## Escherichia coli galF (UTP--glucose-1-phosphate uridylyltransferase)

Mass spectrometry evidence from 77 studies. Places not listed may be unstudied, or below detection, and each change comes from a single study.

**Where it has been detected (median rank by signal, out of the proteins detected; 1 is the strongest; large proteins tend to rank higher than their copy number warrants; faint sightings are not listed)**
• biofilm; no. 320 of 2100 (2 studies, 260 to 370)
• adhered cells; no. 240 of 1000 (1 study)
• cultured cells (Escherichia coli with Eggerthella lenta); no. 280 of 1300 (1 study)
• cultured cells (Escherichia coli with Escherichia virus T7); no. 430 of 2700 (1 study)
• cultured cells; no. 390 of 1700 (63 studies, middle half 300 to 540)
• cultured cells (Escherichia coli with Escherichia phage hildybeyeler); no. 550 of 2400 (1 study)
• cultured cells (Escherichia coli with Piromyces finnis); no. 490 of 1600 (1 study)
• SNU-C5 cells (Homo sapiens with Escherichia coli); no. 6200 of 9100 (1 study)

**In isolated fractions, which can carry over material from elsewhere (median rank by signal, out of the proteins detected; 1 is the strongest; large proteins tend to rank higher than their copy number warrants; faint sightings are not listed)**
• cultured cells, protein aggregates; no. 170 of 2400 (1 study)
• cultured cells, soluble fraction; no. 230 of 2100 (1 study)
• cultured cells, membrane vesicles, gradient fraction 8; no. 280 of 2000 (1 study)
• cultured cells, membrane vesicles; no. 250 of 1500 (1 study)
• cultured cells, membrane vesicles, gradient fraction 10; no. 240 of 1100 (1 study)
• cultured cells, membranes; no. 360 of 1600 (2 studies, 310 to 420)
• cultured cells, membrane vesicles, gradient fraction 7; no. 400 of 2000 (1 study)
• cultured cells, insoluble fraction; no. 390 of 1900 (3 studies, 190 to 530)
• cultured cells, membrane vesicles, gradient fraction 11; no. 400 of 1900 (1 study)
• culture medium (Escherichia phage lambda with Escherichia coli); no. 380 of 1500 (1 study)
• cultured cells, membrane vesicles, gradient fraction 6; no. 510 of 2000 (1 study)
• cultured cells, membrane vesicles, gradient fraction 5; no. 590 of 2000 (1 study)

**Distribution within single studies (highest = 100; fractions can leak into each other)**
• fractions of cultured cells: membrane vesicles, gradient fraction 8 100, membrane vesicles 88, membrane vesicles, gradient fraction 7 67, membrane vesicles, gradient fraction 10 66, down to membrane vesicles, gradient fraction 3 37
• fractions of cultured cells: Tris-soluble fraction 100, Tris/Triton X-100-soluble fraction 91, Tris/SDS-soluble fraction 32

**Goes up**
• periplasmic hGH production (Hbp signal peptide) vs empty vector — Escherichia coli W3110 Δrha cells carrying a rhamnose-inducible expression vector, grown in LB — 1.8× (n=3)
• aerobic vs anaerobic growth, wild type — uropathogenic Escherichia coli CFT073 cells grown in MOPS glucose minimal medium — 1.7× (n=3)
• 90 min outgrowth vs stationary phase (0 min) — Escherichia coli K-12 cells growing in LB — 1.8× (n=2)
• EPEC-0 infection (2 h) vs uninfected — human SNU-C5 colorectal cancer cells — 6.1× (n=2)
• EPEC-1 infection (2 h) vs uninfected — human SNU-C5 colorectal cancer cells — 32× (n=2)
• EPEC-2 infection (2 h) vs uninfected — human SNU-C5 colorectal cancer cells — 21× (n=2)
• EPEC-1 TirAA infection (2 h) vs uninfected — human SNU-C5 colorectal cancer cells — 35× (n=2)

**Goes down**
• sdsR deletion vs wild type — Escherichia coli K-12 MG1655 cells grown in Gutnick minimal medium and nitrogen-starved for 24 h — 1.3× (n=3)
• hfq deletion vs wild type — Escherichia coli K-12 MG1655 cells grown in Gutnick minimal medium and nitrogen-starved for 24 h — 1.4× (n=3)

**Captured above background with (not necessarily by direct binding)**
• phosphohistidine analog probe pull-down vs methyl control probe pull-down — photoaffinity probe streptavidin pull-downs from Escherichia coli K-12 lysate — 18× (n=3)

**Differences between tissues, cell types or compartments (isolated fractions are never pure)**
• Tris/SDS-soluble fraction vs Tris-soluble fraction — Escherichia coli K-12 MG1655 cells grown in LB to early stationary phase — 2.4× lower (n=3)
• outer membrane vesicles vs parent whole bacteria — Escherichia coli cultured cells — quantified only in OMVs (n=3)